## Sus scrofa MAGI3 – Membrane-associated guanylate kinase, WW and PDZ domain-containing protein 3 [A0A287AK47]

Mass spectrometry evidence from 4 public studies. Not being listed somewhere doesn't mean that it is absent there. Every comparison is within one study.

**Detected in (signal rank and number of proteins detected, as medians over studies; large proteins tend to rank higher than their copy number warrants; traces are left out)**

IPEC-J2 cells (Sus scrofa with Salmonella enterica) [rank 1300 of 2100 (1 study)]
pancreatic ductal organoids [rank 3700 of 8300 (1 study)]
pituitary gland [rank 4000 of 6400 (1 study)]
anterior pituitary cells [rank 4400 of 6400 (1 study)]